Gallus gallus INPP5F – Uncharacterized protein

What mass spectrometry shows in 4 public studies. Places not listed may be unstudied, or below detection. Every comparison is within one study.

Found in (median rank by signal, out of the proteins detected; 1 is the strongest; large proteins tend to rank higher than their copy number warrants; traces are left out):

- brain; rank 3600 of 6300 (1 study)
- midbrain; rank 3900 of 5800 (1 study)

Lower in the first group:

- day 6 vs day 1 of chondrogenic culture, in chondrogenic micromass cultures from chicken embryonic limb bud chondroprogenitor cells: 2× (n=3)

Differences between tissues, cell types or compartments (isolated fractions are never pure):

- migrasomes (collagen) vs cell body, in Gallus gallus embryo cells: 1.4× lower (n=3)